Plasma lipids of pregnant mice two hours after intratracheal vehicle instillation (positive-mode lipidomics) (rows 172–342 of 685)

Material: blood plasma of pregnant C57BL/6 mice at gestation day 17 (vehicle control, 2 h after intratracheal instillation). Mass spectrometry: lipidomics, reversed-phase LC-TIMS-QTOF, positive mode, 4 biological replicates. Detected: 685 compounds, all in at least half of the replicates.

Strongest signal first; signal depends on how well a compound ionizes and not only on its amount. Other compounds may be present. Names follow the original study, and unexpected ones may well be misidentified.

rank,compound,detected in
172,TG 16:0_18:0_19:1,4/4
173,PC O-22:5,3/4
174,TG 20:4_22:6_22:6,4/4
175,PI 18:0_20:4,4/4
176,TG 16:0_16:0_17:0,4/4
177,LPC 20:3,4/4
178,TG 16:3_18:2_20:4,4/4
179,PC 32:1,4/4
180,TG 18:1_18:1_24:6,4/4
181,HexCer 18:1;O2/24:0,4/4
182,TG 18:2_18:2_22:0,4/4
183,PC O-40:5,4/4
184,PE 36:3,4/4
185,CE 22:5,4/4
186,PC O-40:6,4/4
187,LPC 19:0,4/4
188,PC 18:5_24:5,4/4
189,TG 18:1_20:4_24:5,4/4
190,TG 18:1_22:5_22:6,4/4
191,TG 17:0_18:1_20:4,4/4
192,PC O-32:0,4/4
193,TG 18:0_18:1_22:5,4/4
194,TG O-22:1_16:0_18:2,4/4
195,SM 32:1;O2,4/4
196,HexCer 18:1;O2/22:0,4/4
197,SM 34:0;O2,4/4
198,PC O-40:7,4/4
199,PC 17:0_16:2,4/4
200,TG 16:0_18:2_21:0,4/4
201,TG O-20:0_16:0_18:1,4/4
202,PC 15:1_24:5,4/4
203,HexCer 18:1;O2/16:0,4/4
204,TG O-18:0_18:1_18:2,4/4
205,PC O-40:4,4/4
206,TG 16:0_18:1_24:1,4/4
207,TG 20:3_22:5_22:6,4/4
208,PC O-36:2,4/4
209,PE O-18:1_22:6,4/4
210,PC 15:0_20:4,4/4
211,PC 36:6,4/4
212,DG 16:0_18:1,4/4
213,PC O-42:6,4/4
214,PE O-16:1_22:6,4/4
215,PC 30:0,4/4
216,TG 16:0_18:1_22:0,4/4
217,PC 14:0_19:1,4/4
218,TG 20:4_20:5_22:5,4/4
219,TG 18:1_18:2_19:1,4/4
220,SM 36:2;O2,4/4
221,HexCer 18:1;O2/24:1,4/4
222,PE 40:7,4/4
223,PC O-36:5,4/4
224,TG 15:1_18:2_18:2,4/4
225,PI 36:2,4/4
226,TG O-18:0_16:0_18:1,4/4
227,TG O-22:1_16:0_18:1,4/4
228,SE 28:1/20:4,4/4
229,TG 16:0_17:1_22:6,4/4
230,TG 12:0_16:0_18:2,4/4
231,TG 14:0_18:0_18:0,4/4
232,LPC 20:0,4/4
233,LPC O-16:0,4/4
234,PI 38:5,4/4
235,PC 34:4,4/4
236,TG 15:0_18:2_22:6,4/4
237,PE O-18:1_20:4,4/4
238,LPC 22:4,4/4
239,LPC 24:0,4/4
240,TG 17:1_18:2_20:4,4/4
241,Cer 18:1;O2/23:0,4/4
242,PC 19:0_18:5,4/4
243,TG 18:2_18:2_24:0,4/4
244,TG 16:0_17:0_18:0,4/4
245,TG 15:0_16:0_16:0,4/4
246,Corticosterone,4/4
247,TG 16:0_18:0_20:0,4/4
248,PC O-15:0,4/4
249,TG 18:2_18:3_18:4,3/4
250,PC 21:2_18:3,4/4
251,TG 18:1_18:2_21:0,4/4
252,TG 17:1_20:4_20:4,4/4
253,LPE 20:4,4/4
254,CE 18:1,4/4
255,TG 17:2_18:2_18:2,4/4
256,TG 16:2_22:6_22:6,4/4
257,TG 18:1_18:1_24:5,3/4
258,PE O-40:6,4/4
259,PI 34:2,4/4
260,SM 34:1;O3,4/4
261,PC O-36:3,4/4
262,DG 18:2_20:5,4/4
263,TG 12:0_18:2_18:2,4/4
264,PC 19:0_20:4,4/4
265,TG 18:1_18:1_24:4,4/4
266,CAR 16:0,4/4
267,TG 15:0_18:2_20:4,4/4
268,TG 18:1_18:2_24:0,4/4
269,LPC 22:0,4/4
270,TG O-20:0_18:2_18:2,4/4
271,TG 17:0_17:0_17:1,4/4
272,TG O-20:0_16:0_16:0,4/4
273,TG 16:0_17:1_20:4,4/4
274,PE O-16:1_20:4,4/4
275,PC 42:5,4/4
276,SM 22:1;O2/21:1,4/4
277,TG O-16:0_16:0_18:2,4/4
278,PI 38:3,4/4
279,PE O-18:2_22:6,4/4
280,PC 21:0_18:5,4/4
281,PC O-38:2,4/4
282,TG 16:0_16:3_18:3,4/4
283,TG 18:2_18:2_19:1,4/4
284,TG 18:0_18:2_24:5,3/4
285,DG 18:2_22:5,4/4
286,TG 16:0_18:2_23:0,4/4
287,SM 18:1;O2/24:0,4/4
288,PC O-32:1,4/4
289,LPC O-18:1,4/4
290,PC 18:2_24:6,4/4
291,DG 16:0_20:4,4/4
292,DG 18:2_18:3,4/4
293,TG 16:0_16:3_20:4,4/4
294,PC 17:0_18:3,4/4
295,CE 18:3,4/4
296,TG 15:1_16:0_18:2,4/4
297,TG 12:0_20:4_20:4,4/4
298,TG O-18:0_18:2_18:2,4/4
299,TG 9:0_16:0_26:3,4/4
300,SM 42:4;O2,4/4
301,LPC 20:1,4/4
302,PC 36:0,4/4
303,DG 16:0_22:6,4/4
304,SM 40:3;O2,4/4
305,TG 18:4_18:4_20:3,4/4
306,LPC 14:0,4/4
307,LPC 20:2,4/4
308,PC 38:1,4/4
309,TG O-22:0_16:0_18:1,4/4
310,TG O-18:0_16:0_16:0,4/4
311,DG 20:4_22:6,4/4
312,HexCer 18:1;O2/18:0,4/4
313,PE O-40:4,4/4
314,TG 17:0_18:1_22:6,3/4
315,TG 20:2_22:5_22:6,4/4
316,TG 16:0_17:0_20:4,4/4
317,TG 16:0_18:1_21:0,4/4
318,TG 18:2_18:2_21:0,4/4
319,PC O-34:3,4/4
320,SM 18:1;O2/17:0,4/4
321,PE O-18:2_20:4,4/4
322,TG O-16:0_18:1_18:2,4/4
323,TG O-22:0_18:1_18:2,4/4
324,DG 18:2_22:4,4/4
325,PE O-20:1_22:6,4/4
326,DG 18:1_22:5,4/4
327,PE 40:4,4/4
328,TG 14:1_20:4_22:6,4/4
329,TG 12:0_16:0_22:6,3/4
330,PC 40:3,4/4
331,PE O-38:4,4/4
332,TG 16:0_22:4_24:5,4/4
333,TG 18:1_18:2_23:0,4/4
334,TG 16:0_18:1_24:0,4/4
335,TG 18:2_18:2_24:1,4/4
336,PC O-38:7,4/4
337,PE 36:1,4/4
338,LPC O-18:0,4/4
339,TG 18:2_18:2_23:0,4/4
340,TG 16:0_16:1_18:1,4/4
341,LPE 18:2,4/4
342,TG 20:4_22:6_24:6,4/4